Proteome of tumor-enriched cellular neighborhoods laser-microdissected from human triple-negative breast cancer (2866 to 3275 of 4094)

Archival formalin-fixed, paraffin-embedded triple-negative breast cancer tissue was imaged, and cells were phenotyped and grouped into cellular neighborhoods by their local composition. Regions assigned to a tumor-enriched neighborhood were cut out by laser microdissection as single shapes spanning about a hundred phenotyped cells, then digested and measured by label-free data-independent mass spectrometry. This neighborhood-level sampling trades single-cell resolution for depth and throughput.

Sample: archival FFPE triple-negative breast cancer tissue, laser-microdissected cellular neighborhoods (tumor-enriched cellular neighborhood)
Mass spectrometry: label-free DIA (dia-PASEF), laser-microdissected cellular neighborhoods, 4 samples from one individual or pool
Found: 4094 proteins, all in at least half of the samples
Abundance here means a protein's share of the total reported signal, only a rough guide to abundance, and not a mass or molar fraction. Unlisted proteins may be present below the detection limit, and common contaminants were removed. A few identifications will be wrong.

rank,gene,protein,abundance (ppm),detected_in
2866,MRPL13,Large ribosomal subunit protein uL13m,34,3/4
2867,KPNA3,Importin subunit alpha-4,34,4/4
2868,PDLIM4,PDZ and LIM domain protein 4,34,3/4
2869,PLEKHF2,Pleckstrin homology domain-containing family F member 2,34,4/4
2870,LCN2,Neutrophil gelatinase-associated lipocalin,34,4/4
2871,ABCB7,"Iron-sulfur clusters transporter ABCB7, mitochondrial",34,4/4
2872,LARS2,"Leucine--tRNA ligase, mitochondrial",34,3/4
2873,ISCA1,"Iron-sulfur cluster assembly 1 homolog, mitochondrial",34,3/4
2874,HDDC2,5'-deoxynucleotidase HDDC2,34,4/4
2875,ELP1,Elongator complex protein 1,34,4/4
2876,SDC1,Syndecan-1,34,4/4
2877,MRPL40,Large ribosomal subunit protein mL40,34,4/4
2878,QPCTL,Glutaminyl-peptide cyclotransferase-like protein,34,4/4
2879,POGLUT3,Protein O-glucosyltransferase 3,34,4/4
2880,ACACA,Acetyl-CoA carboxylase 1,34,4/4
2881,PRPS2,Ribose-phosphate pyrophosphokinase 2,34,4/4
2882,ITPRID2,Protein ITPRID2,34,4/4
2883,HBS1L,HBS1-like protein,34,4/4
2884,STK4,Serine/threonine-protein kinase 4,34,4/4
2885,PRKAG2,5'-AMP-activated protein kinase subunit gamma-2,34,4/4
2886,PTGR2,Prostaglandin reductase 2,33,4/4
2887,C4A,Complement C4-A,33,4/4
2888,UBE2Q1,Ubiquitin-conjugating enzyme E2 Q1,33,3/4
2889,PARG,Poly(ADP-ribose) glycohydrolase,33,4/4
2890,GET4,Golgi to ER traffic protein 4 homolog,33,4/4
2891,MOXD1,DBH-like monooxygenase protein 1,33,4/4
2892,RAB43,Ras-related protein Rab-43,33,4/4
2893,RPP38,Ribonuclease P protein subunit p38,33,3/4
2894,TIMM8B,Mitochondrial import inner membrane translocase subunit Tim8 B,33,4/4
2895,CEACAM1,Cell adhesion molecule CEACAM1,33,4/4
2896,FKBP3,Peptidyl-prolyl cis-trans isomerase FKBP3,33,3/4
2897,TOMM34,Mitochondrial import receptor subunit TOM34,33,4/4
2898,KLC4,Kinesin light chain 4,33,4/4
2899,CTSA,Lysosomal protective protein,33,4/4
2900,CAMK2G,Calcium/calmodulin-dependent protein kinase type II subunit gamma,33,4/4
2901,TOR1AIP2,Torsin-1A-interacting protein 2,33,3/4
2902,FBLN2,Fibulin-2,33,4/4
2903,COG3,Conserved oligomeric Golgi complex subunit 3,33,4/4
2904,PCDHGB4,Protocadherin gamma-B4,33,3/4
2905,NUP85,Nuclear pore complex protein Nup85,33,4/4
2906,SERPINF1,Pigment epithelium-derived factor,33,4/4
2907,RABGAP1,Rab GTPase-activating protein 1,33,4/4
2908,WDR43,WD repeat-containing protein 43,33,4/4
2909,CPQ,Carboxypeptidase Q,33,4/4
2910,EXOSC8,Exosome complex component RRP43,33,4/4
2911,TELO2,Telomere length regulation protein TEL2 homolog,33,4/4
2912,SNX9,Sorting nexin-9,33,3/4
2913,UBE4A,Ubiquitin conjugation factor E4 A,33,4/4
2914,ACOX3,Peroxisomal acyl-coenzyme A oxidase 3,33,4/4
2915,NDUFA5,NADH dehydrogenase [ubiquinone] 1 alpha subcomplex subunit 5,33,4/4
2916,NHLRC2,NHL repeat-containing protein 2,33,4/4
2917,MEST,Mesoderm-specific transcript homolog protein,33,4/4
2918,CCNY,Cyclin-Y,33,4/4
2919,FHOD1,FH1/FH2 domain-containing protein 1,33,4/4
2920,EFS,Embryonal Fyn-associated substrate,33,3/4
2921,RAB23,Ras-related protein Rab-23,33,4/4
2922,KIF13B,Kinesin-like protein KIF13B,33,4/4
2923,ALDH1B1,"Aldehyde dehydrogenase X, mitochondrial",33,4/4
2924,SCAF8,SR-related and CTD-associated factor 8,33,4/4
2925,TBC1D23,TBC1 domain family member 23,33,3/4
2926,RNF14,E3 ubiquitin-protein ligase RNF14,33,4/4
2927,FNBP1,Formin-binding protein 1,33,3/4
2928,HMBS,Porphobilinogen deaminase,33,4/4
2929,PUM1,Pumilio homolog 1,33,4/4
2930,LGALS8,Galectin-8,33,4/4
2931,CCDC93,Coiled-coil domain-containing protein 93,33,4/4
2932,PFAS,Phosphoribosylformylglycinamidine synthase,33,4/4
2933,C11orf54,Ester hydrolase C11orf54,33,4/4
2934,SENP3,Sentrin-specific protease 3,33,4/4
2935,BIN3,Bridging integrator 3,33,3/4
2936,PTPRK,Receptor-type tyrosine-protein phosphatase kappa,33,4/4
2937,TBCE,Tubulin-specific chaperone E,33,4/4
2938,ZC3H11A,Zinc finger CCCH domain-containing protein 11A,33,4/4
2939,EPN1,Epsin-1,32,3/4
2940,BAIAP2,BAR/IMD domain-containing adapter protein 2,32,4/4
2941,AGT,Angiotensinogen,32,4/4
2942,OSBP,Oxysterol-binding protein 1,32,3/4
2943,WDR11,WD repeat-containing protein 11,32,4/4
2944,SAMD9L,Sterile alpha motif domain-containing protein 9-like,32,4/4
2945,WBP11,WW domain-binding protein 11,32,4/4
2946,MRPL48,Large ribosomal subunit protein mL48,32,3/4
2947,AARSD1,Alanyl-tRNA editing protein Aarsd1,32,4/4
2948,ERGIC3,Endoplasmic reticulum-Golgi intermediate compartment protein 3,32,2/4
2949,COPS8,COP9 signalosome complex subunit 8,32,4/4
2950,RPA3,Replication protein A 14 kDa subunit,32,4/4
2951,SRRM1,Serine/arginine repetitive matrix protein 1,32,4/4
2952,GGT5,Glutathione hydrolase 5 proenzyme,32,4/4
2953,NUP37,Nucleoporin Nup37,32,4/4
2954,SMAP2,Stromal membrane-associated protein 2,32,4/4
2955,DNAJC1,DnaJ homolog subfamily C member 1,32,3/4
2956,NUP62,Nuclear pore glycoprotein p62,32,4/4
2957,CUX1,Homeobox protein cut-like 1,32,4/4
2958,PTPN12,Tyrosine-protein phosphatase non-receptor type 12,32,4/4
2959,UTP4,U3 small nucleolar RNA-associated protein 4 homolog,32,4/4
2960,WDR13,WD repeat-containing protein 13,32,4/4
2961,ZNF207,BUB3-interacting and GLEBS motif-containing protein ZNF207,32,3/4
2962,AGAP3,"Arf-GAP with GTPase, ANK repeat and PH domain-containing protein 3",32,4/4
2963,STAT6,Signal transducer and activator of transcription 6,32,4/4
2964,GLYR1,Cytokine-like nuclear factor N-PAC,32,4/4
2965,UTP6,U3 small nucleolar RNA-associated protein 6 homolog,32,4/4
2966,ARHGEF7,Rho guanine nucleotide exchange factor 7,32,4/4
2967,DIMT1,Dimethyladenosine transferase,32,3/4
2968,PATL1,Protein PAT1 homolog 1,32,3/4
2969,SYMPK,Symplekin,32,4/4
2970,EIPR1,EARP and GARP complex-interacting protein 1,32,4/4
2971,HSPA13,Heat shock 70 kDa protein 13,32,4/4
2972,RAP2B,Ras-related protein Rap-2b,31,4/4
2973,ERH,Enhancer of rudimentary homolog,31,4/4
2974,PAK1,Serine/threonine-protein kinase PAK 1,31,4/4
2975,SDR9C7,Short-chain dehydrogenase/reductase family 9C member 7,31,4/4
2976,PTPRA,Receptor-type tyrosine-protein phosphatase alpha,31,4/4
2977,ATP2B1,Plasma membrane calcium-transporting ATPase 1,31,3/4
2978,GIGYF2,GRB10-interacting GYF protein 2,31,4/4
2979,RRM1,Ribonucleoside-diphosphate reductase large subunit,31,3/4
2980,MAGED2,Melanoma-associated antigen D2,31,3/4
2981,AP1S2,AP-1 complex subunit sigma-2,31,3/4
2982,EP400,E1A-binding protein p400,31,4/4
2983,ZMYM4,Zinc finger MYM-type protein 4,31,3/4
2984,ASF1B,Histone chaperone ASF1B,31,2/4
2985,DGKZ,Diacylglycerol kinase zeta,31,3/4
2986,ISOC2,Isochorismatase domain-containing protein 2,31,4/4
2987,ERAP2,Endoplasmic reticulum aminopeptidase 2,31,4/4
2988,ARFGAP3,ADP-ribosylation factor GTPase-activating protein 3,31,4/4
2989,FAT2,Protocadherin Fat 2,31,4/4
2990,INTS11,Integrator complex subunit 11,31,4/4
2991,MFGE8,Lactadherin,31,3/4
2992,DNAJC13,DnaJ homolog subfamily C member 13,31,4/4
2993,PDXP,Chronophin,31,3/4
2994,GSK3A,Glycogen synthase kinase-3 alpha,31,3/4
2995,LNPEP,Leucyl-cystinyl aminopeptidase,31,4/4
2996,GTPBP6,Putative GTP-binding protein 6,31,3/4
2997,SLC27A4,Long-chain fatty acid transport protein 4,31,4/4
2998,DDX51,ATP-dependent RNA helicase DDX51,31,3/4
2999,MRTFB,Myocardin-related transcription factor B,31,4/4
3000,USP19,Ubiquitin carboxyl-terminal hydrolase 19,31,4/4
3001,ELAC2,Zinc phosphodiesterase ELAC protein 2,31,3/4
3002,NCEH1,Neutral cholesterol ester hydrolase 1,31,4/4
3003,ERLEC1,Endoplasmic reticulum lectin 1,31,4/4
3004,CBX1,Chromobox protein homolog 1,31,3/4
3005,ERCC2,General transcription and DNA repair factor IIH helicase subunit XPD,31,4/4
3006,SF3A2,Splicing factor 3A subunit 2,31,3/4
3007,UTP3,Something about silencing protein 10,31,4/4
3008,EHMT1,Histone-lysine N-methyltransferase EHMT1,31,3/4
3009,MRPL41,Large ribosomal subunit protein mL41,31,3/4
3010,MICALL1,MICAL-like protein 1,31,3/4
3011,CEBPZ,CCAAT/enhancer-binding protein zeta,31,4/4
3012,PLD1,Phospholipase D1,31,4/4
3013,ELMO1,Engulfment and cell motility protein 1,31,4/4
3014,MORC2,ATPase MORC2,31,4/4
3015,ARHGEF18,Rho guanine nucleotide exchange factor 18,31,3/4
3016,HTT,Huntingtin,31,4/4
3017,GNE,Bifunctional UDP-N-acetylglucosamine 2-epimerase/N-acetylmannosamine kinase,31,4/4
3018,VPS39,Vam6/Vps39-like protein,31,4/4
3019,IMPDH1,Inosine-5'-monophosphate dehydrogenase 1,31,4/4
3020,ENG,Endoglin,30,4/4
3021,SPOUT1,28S rRNA (uridine-N(3))-methyltransferase,30,3/4
3022,SAP30BP,SAP30-binding protein,30,4/4
3023,CYB5R2,NADH-cytochrome b5 reductase 2,30,4/4
3024,SETMAR,Histone-lysine N-methyltransferase SETMAR,30,4/4
3025,PRP4K,Serine/threonine-protein kinase PRP4 homolog,30,4/4
3026,LCLAT1,Lysocardiolipin acyltransferase 1,30,4/4
3027,UPP1,Uridine phosphorylase 1,30,3/4
3028,TRIM26,Tripartite motif-containing protein 26,30,4/4
3029,ISOC1,Isochorismatase domain-containing protein 1,30,4/4
3030,ANXA8/ANXA8L1,Annexin A8,30,4/4
3031,SQSTM1,Sequestosome-1,30,2/4
3032,SETD3,Actin-histidine N-methyltransferase,30,4/4
3033,XPNPEP3,Xaa-Pro aminopeptidase 3,30,4/4
3034,BMS1,Ribosome biogenesis protein BMS1 homolog,30,4/4
3035,YME1L1,ATP-dependent zinc metalloprotease YME1L1,30,4/4
3036,NT5C3A,Cytosolic 5'-nucleotidase 3A,30,4/4
3037,NELFB,Negative elongation factor B,30,4/4
3038,STX6,Syntaxin-6,30,3/4
3039,SORBS3,Vinexin,30,3/4
3040,PRRC2B,Protein PRRC2B,30,4/4
3041,ZC3HC1,Zinc finger C3HC-type protein 1,30,3/4
3042,USE1,Vesicle transport protein USE1,30,3/4
3043,GALM,Galactose mutarotase,30,4/4
3044,SAFB,Scaffold attachment factor B1,30,4/4
3045,PDK3,"[Pyruvate dehydrogenase (acetyl-transferring)] kinase isozyme 3, mitochondrial",30,4/4
3046,TTC13,Tetratricopeptide repeat protein 13,30,4/4
3047,KLC2,Kinesin light chain 2,30,3/4
3048,MMTAG2,Multiple myeloma tumor-associated protein 2,30,4/4
3049,TNPO3,Transportin-3,30,4/4
3050,NAPG,Gamma-soluble NSF attachment protein,30,4/4
3051,PPIC,Peptidyl-prolyl cis-trans isomerase C,30,4/4
3052,PPP2R5E,Serine/threonine-protein phosphatase 2A 56 kDa regulatory subunit epsilon isoform,30,4/4
3053,PIP4K2A,Phosphatidylinositol 5-phosphate 4-kinase type-2 alpha,30,4/4
3054,TBRG4,FAST kinase domain-containing protein 4,30,4/4
3055,PYGO2,Pygopus homolog 2,30,3/4
3056,DIDO1,Death-inducer obliterator 1,30,3/4
3057,CYRIA,CYFIP-related Rac1 interactor A,30,3/4
3058,GNS,N-acetylglucosamine-6-sulfatase,30,4/4
3059,ARMT1,Damage-control phosphatase ARMT1,30,4/4
3060,RABEP2,Rab GTPase-binding effector protein 2,30,3/4
3061,RIOX2,Ribosomal oxygenase 2,30,4/4
3062,HEATR5B,HEAT repeat-containing protein 5B,29,3/4
3063,SLC2A3/SLC2A14,"Solute carrier family 2, facilitated glucose transporter member 3",29,4/4
3064,VPS33A,Vacuolar protein sorting-associated protein 33A,29,3/4
3065,AAK1,AP2-associated protein kinase 1,29,4/4
3066,MCL1,Induced myeloid leukemia cell differentiation protein Mcl-1,29,4/4
3067,SPATS2L,SPATS2-like protein,29,4/4
3068,INTS6,Integrator complex subunit 6,29,4/4
3069,VPS45,Vacuolar protein sorting-associated protein 45,29,4/4
3070,PPP1CC,Serine/threonine-protein phosphatase PP1-gamma catalytic subunit,29,4/4
3071,TPRKB,EKC/KEOPS complex subunit TPRKB,29,4/4
3072,ATXN10,Ataxin-10,29,4/4
3073,PARS2,"Probable proline--tRNA ligase, mitochondrial",29,4/4
3074,PRKAG1,5'-AMP-activated protein kinase subunit gamma-1,29,3/4
3075,BRAT1,Integrator complex assembly factor BRAT1,29,4/4
3076,MYL1/MYL3,"Myosin light chain 1/3, skeletal muscle isoform",29,2/4
3077,INTS8,Integrator complex subunit 8,29,3/4
3078,RTKN,Rhotekin,29,4/4
3079,NDUFA4L2,NADH dehydrogenase [ubiquinone] 1 alpha subcomplex subunit 4-like 2,29,3/4
3080,SDCBP2,Syntenin-2,29,3/4
3081,MTA3,Metastasis-associated protein MTA3,29,3/4
3082,HAL,Histidine ammonia-lyase,29,4/4
3083,RMND1,Required for meiotic nuclear division protein 1 homolog,29,4/4
3084,MRPS34,Small ribosomal subunit protein mS34,29,4/4
3085,YY1,Transcriptional repressor protein YY1,29,4/4
3086,PSME4,Proteasome activator complex subunit 4,29,4/4
3087,PNPLA6,Patatin-like phospholipase domain-containing protein 6,29,4/4
3088,G3BP2,Ras GTPase-activating protein-binding protein 2,29,3/4
3089,CDC42BPB,Serine/threonine-protein kinase MRCK beta,29,3/4
3090,VWA8,von Willebrand factor A domain-containing protein 8,29,4/4
3091,RABGGTB,Geranylgeranyl transferase type-2 subunit beta,29,4/4
3092,USP11,Ubiquitin carboxyl-terminal hydrolase 11,29,4/4
3093,MTPAP,"Poly(A) RNA polymerase, mitochondrial",29,4/4
3094,MNDA,Myeloid cell nuclear differentiation antigen,29,4/4
3095,EXOSC1,Exosome complex component CSL4,29,4/4
3096,FAM120C,Constitutive coactivator of PPAR-gamma-like protein 2,29,4/4
3097,BCL2L1,Bcl-2-like protein 1,29,4/4
3098,CDC42EP4,Cdc42 effector protein 4,29,4/4
3099,COG5,Conserved oligomeric Golgi complex subunit 5,29,4/4
3100,LXN,Latexin,29,3/4
3101,UBXN7,UBX domain-containing protein 7,29,4/4
3102,RBM5,RNA-binding protein 5,29,4/4
3103,NRM,Nurim,29,3/4
3104,SUDS3,Sin3 histone deacetylase corepressor complex component SDS3,29,3/4
3105,PIK3C2A,Phosphatidylinositol 4-phosphate 3-kinase C2 domain-containing subunit alpha,29,4/4
3106,MYH14,Myosin-14,29,3/4
3107,FARP1,"FERM, ARHGEF and pleckstrin domain-containing protein 1",29,4/4
3108,RNF31,E3 ubiquitin-protein ligase RNF31,29,3/4
3109,NCALD,Neurocalcin-delta,29,3/4
3110,TUBGCP2,Gamma-tubulin complex component 2,29,3/4
3111,CARS2,"Probable cysteine--tRNA ligase, mitochondrial",28,4/4
3112,PSMG3,Proteasome assembly chaperone 3,28,4/4
3113,LANCL2,LanC-like protein 2,28,3/4
3114,GSR,"Glutathione reductase, mitochondrial",28,4/4
3115,NCAPG,Condensin complex subunit 3,28,3/4
3116,DIS3,Exosome complex exonuclease RRP44,28,4/4
3117,SEPTIN8,Septin-8,28,4/4
3118,PHLDB2,Pleckstrin homology-like domain family B member 2,28,3/4
3119,UTP14A,U3 small nucleolar RNA-associated protein 14 homolog A,28,3/4
3120,ALOXE3,Hydroperoxide isomerase ALOXE3,28,3/4
3121,SRBD1,S1 RNA-binding domain-containing protein 1,28,4/4
3122,NHSL3,NHS-like protein 3,28,4/4
3123,MAP4K3,Mitogen-activated protein kinase kinase kinase kinase 3,28,3/4
3124,STX5,Syntaxin-5,28,4/4
3125,ATG5,Autophagy protein 5,28,4/4
3126,UBQLN2,Ubiquilin-2,28,4/4
3127,OSBPL3,Oxysterol-binding protein-related protein 3,28,4/4
3128,ACADSB,"Short/branched chain specific acyl-CoA dehydrogenase, mitochondrial",28,3/4
3129,C8B,Complement component C8 beta chain,28,4/4
3130,IGBP1,Immunoglobulin-binding protein 1,28,3/4
3131,ARHGAP17,Rho GTPase-activating protein 17,28,4/4
3132,PDCL3,Phosducin-like protein 3,28,3/4
3133,SLC67A1,Solute carrier family 67 member A1,28,4/4
3134,YTHDC1,YTH domain-containing protein 1,28,4/4
3135,SNAP23,Synaptosomal-associated protein 23,28,4/4
3136,DHX16,Pre-mRNA-splicing factor ATP-dependent RNA helicase DHX16,28,4/4
3137,SERPINF2,Alpha-2-antiplasmin,28,2/4
3138,GATB,"Glutamyl-tRNA(Gln) amidotransferase subunit B, mitochondrial",28,3/4
3139,TTC38,Tetratricopeptide repeat protein 38,28,4/4
3140,WASHC2A/WASHC2C,WASH complex subunit 2A,28,3/4
3141,PIGO,"GPI ethanolamine phosphate transferase 3, catalytic subunit",28,4/4
3142,LIMA1,LIM domain and actin-binding protein 1,28,3/4
3143,CDK9,Cyclin-dependent kinase 9,28,3/4
3144,TRIP12,E3 ubiquitin-protein ligase TRIP12,28,4/4
3145,SYTL1,Synaptotagmin-like protein 1,28,2/4
3146,RRAGC/RRAGD,Ras-related GTP-binding protein C,28,4/4
3147,GGCX,Vitamin K-dependent gamma-carboxylase,28,4/4
3148,CTDP1,RNA polymerase II subunit A C-terminal domain phosphatase,28,3/4
3149,ABCF2,ATP-binding cassette sub-family F member 2,28,4/4
3150,TOP2B,DNA topoisomerase 2-beta,28,4/4
3151,PRELP,Prolargin,27,4/4
3152,RIC8A,Chaperone Ric-8A,27,4/4
3153,MAK16,Protein MAK16 homolog,27,3/4
3154,NUBP2,Cytosolic Fe-S cluster assembly factor NUBP2,27,4/4
3155,ZMIZ1,Zinc finger MIZ domain-containing protein 1,27,3/4
3156,SIPA1,Signal-induced proliferation-associated protein 1,27,4/4
3157,CUTC,Copper homeostasis protein cutC homolog,27,3/4
3158,KDM3B,Lysine-specific demethylase 3B,27,4/4
3159,PDS5B,Sister chromatid cohesion protein PDS5 homolog B,27,3/4
3160,MRPS15,Small ribosomal subunit protein uS15m,27,2/4
3161,ELOA,Elongin-A,27,3/4
3162,MAN1A2,"Mannosyl-oligosaccharide 1,2-alpha-mannosidase IB",27,4/4
3163,CLIC3,Chloride intracellular channel protein 3,27,4/4
3164,GPX3,Glutathione peroxidase 3,27,4/4
3165,USP47,Ubiquitin carboxyl-terminal hydrolase 47,27,4/4
3166,ZFTRAF1,Zinc finger TRAF-type-containing protein 1,27,4/4
3167,ECE1,Endothelin-converting enzyme 1,27,4/4
3168,SPAG9,C-Jun-amino-terminal kinase-interacting protein 4,27,4/4
3169,RAB32,Ras-related protein Rab-32,27,4/4
3170,ITGA1,Integrin alpha-1,27,3/4
3171,IMP4,U3 small nucleolar ribonucleoprotein protein IMP4,27,2/4
3172,TRRAP,Transformation/transcription domain-associated protein,27,4/4
3173,UBE3C,Ubiquitin-protein ligase E3C,27,4/4
3174,TEX10,Testis-expressed protein 10,27,4/4
3175,POF1B,Protein POF1B,27,4/4
3176,CEP170,Centrosomal protein of 170 kDa,27,3/4
3177,MUC16,Mucin-16,27,4/4
3178,IGHV5-51,Immunoglobulin heavy variable 5-51,27,3/4
3179,RPTOR,Regulatory-associated protein of mTOR,27,4/4
3180,TATDN1,Deoxyribonuclease TATDN1,27,3/4
3181,USP48,Ubiquitin carboxyl-terminal hydrolase 48,26,4/4
3182,NAGLU,Alpha-N-acetylglucosaminidase,26,4/4
3183,FMR1,Fragile X messenger ribonucleoprotein 1,26,4/4
3184,HSD17B8,(3R)-3-hydroxyacyl-CoA dehydrogenase,26,3/4
3185,LRCH4,Leucine-rich repeat and calponin homology domain-containing protein 4,26,4/4
3186,PGS1,"CDP-diacylglycerol--glycerol-3-phosphate 3-phosphatidyltransferase, mitochondrial",26,4/4
3187,SPTLC2,Serine palmitoyltransferase 2,26,4/4
3188,PAIP1,Polyadenylate-binding protein-interacting protein 1,26,3/4
3189,NOL11,Nucleolar protein 11,26,4/4
3190,COMMD5,COMM domain-containing protein 5,26,3/4
3191,ITGA2,Integrin alpha-2,26,4/4
3192,ABR,Active breakpoint cluster region-related protein,26,3/4
3193,CDC16,Cell division cycle protein 16 homolog,26,2/4
3194,SLC4A1AP,Kanadaptin,26,4/4
3195,TFCP2,Alpha-globin transcription factor CP2,26,4/4
3196,EXOC7,Exocyst complex component 7,26,4/4
3197,DCTD,Deoxycytidylate deaminase,26,4/4
3198,ATRX,Transcriptional regulator ATRX,26,4/4
3199,ATP6V1C1,V-type proton ATPase subunit C 1,26,4/4
3200,RBBP5,Retinoblastoma-binding protein 5,26,4/4
3201,KIF1B,Kinesin-like protein KIF1B,26,2/4
3202,EXOC8,Exocyst complex component 8,26,4/4
3203,IKBIP,Inhibitor of nuclear factor kappa-B kinase-interacting protein,26,4/4
3204,CLYBL,"Citramalyl-CoA lyase, mitochondrial",26,3/4
3205,POLD3,DNA polymerase delta subunit 3,26,4/4
3206,ALKBH4,Alpha-ketoglutarate-dependent dioxygenase alkB homolog 4,26,3/4
3207,MIPEP,Mitochondrial intermediate peptidase,26,3/4
3208,BET1,BET1 homolog,26,4/4
3209,KDM1A,Lysine-specific histone demethylase 1A,26,4/4
3210,STRN4,Striatin-4,26,4/4
3211,CEMIP2,Cell surface hyaluronidase CEMIP2,26,3/4
3212,EML3,Echinoderm microtubule-associated protein-like 3,26,4/4
3213,PNPLA4,Patatin-like phospholipase domain-containing protein 4,26,3/4
3214,STX18,Syntaxin-18,26,4/4
3215,CRKL,Crk-like protein,26,4/4
3216,ANKZF1,tRNA endonuclease ANKZF1,26,4/4
3217,GCLC,Glutamate--cysteine ligase catalytic subunit,26,4/4
3218,SIRT2,NAD-dependent protein deacetylase sirtuin-2,26,4/4
3219,CPD,Carboxypeptidase D,26,3/4
3220,MRPS5,Small ribosomal subunit protein uS5m,26,4/4
3221,STEEP1,STING ER exit protein,26,3/4
3222,STK10,Serine/threonine-protein kinase 10,26,4/4
3223,BPGM,Bisphosphoglycerate mutase,26,3/4
3224,SMYD3,Histone-lysine N-methyltransferase SMYD3,26,4/4
3225,ALG2,"Alpha-1,3/1,6-mannosyltransferase ALG2",25,4/4
3226,GATD1,Glutamine amidotransferase-like class 1 domain-containing protein 1,25,4/4
3227,MAP1S,Microtubule-associated protein 1S,25,4/4
3228,NUDT16,U8 snoRNA-decapping enzyme,25,4/4
3229,SEC14L1,SEC14-like protein 1,25,3/4
3230,L2HGDH,"L-2-hydroxyglutarate dehydrogenase, mitochondrial",25,4/4
3231,SNX5,Sorting nexin-5,25,4/4
3232,NFYC,Nuclear transcription factor Y subunit gamma,25,4/4
3233,TBL2,Transducin beta-like protein 2,25,4/4
3234,UTP25,U3 small nucleolar RNA-associated protein 25 homolog,25,3/4
3235,PTPRC,Receptor-type tyrosine-protein phosphatase C,25,4/4
3236,POLR3C,DNA-directed RNA polymerase III subunit RPC3,25,3/4
3237,HGH1,Protein HGH1 homolog,25,4/4
3238,PRPF39,Pre-mRNA-processing factor 39,25,4/4
3239,CHMP5,Charged multivesicular body protein 5,25,3/4
3240,PMS2,Mismatch repair endonuclease PMS2,25,4/4
3241,TSC22D4,TSC22 domain family protein 4,25,4/4
3242,PTGES2,Prostaglandin E synthase 2,25,4/4
3243,ATXN3,Ataxin-3,25,3/4
3244,TMTC3,Protein O-mannosyl-transferase TMTC3,25,4/4
3245,GLE1,mRNA export factor GLE1,25,3/4
3246,MAPK13,Mitogen-activated protein kinase 13,25,2/4
3247,RPL7L1,Ribosomal protein uL30-like,25,4/4
3248,DENND4C,DENN domain-containing protein 4C,25,4/4
3249,ADA,Adenosine deaminase,25,4/4
3250,TRIP13,Pachytene checkpoint protein 2 homolog,25,4/4
3251,GUK1,Guanylate kinase,25,3/4
3252,PFKFB2,"6-phosphofructo-2-kinase/fructose-2,6-bisphosphatase 2",25,3/4
3253,CST6,Cystatin-M,25,3/4
3254,C1orf198,Uncharacterized protein C1orf198,25,3/4
3255,PAK1IP1,p21-activated protein kinase-interacting protein 1,25,4/4
3256,NES,Nestin,25,3/4
3257,CHERP,Calcium homeostasis endoplasmic reticulum protein,25,4/4
3258,TACSTD2,Tumor-associated calcium signal transducer 2,25,3/4
3259,EHBP1L1,EH domain-binding protein 1-like protein 1,25,3/4
3260,LRSAM1,E3 ubiquitin-protein ligase LRSAM1,25,4/4
3261,PPAN,Suppressor of SWI4 1 homolog,25,2/4
3262,UFSP2,Ufm1-specific protease 2,25,3/4
3263,CDK13,Cyclin-dependent kinase 13,25,3/4
3264,PARVA,Alpha-parvin,25,3/4
3265,SRSF5,Serine/arginine-rich splicing factor 5,25,4/4
3266,RNF170,E3 ubiquitin-protein ligase RNF170,25,4/4
3267,ELP3,Elongator complex protein 3,25,4/4
3268,PHACTR4,Phosphatase and actin regulator 4,24,3/4
3269,SPG7,Mitochondrial inner membrane m-AAA protease component paraplegin,24,4/4
3270,TOE1,Target of EGR1 protein 1,24,4/4
3271,MPO,Myeloperoxidase,24,4/4
3272,ITPR2,"Inositol 1,4,5-trisphosphate-gated calcium channel ITPR2",24,4/4
3273,CEP131,Centrosomal protein of 131 kDa,24,3/4
3274,LPCAT1,Lysophosphatidylcholine acyltransferase 1,24,4/4
3275,MRPL16,Large ribosomal subunit protein uL16m,24,3/4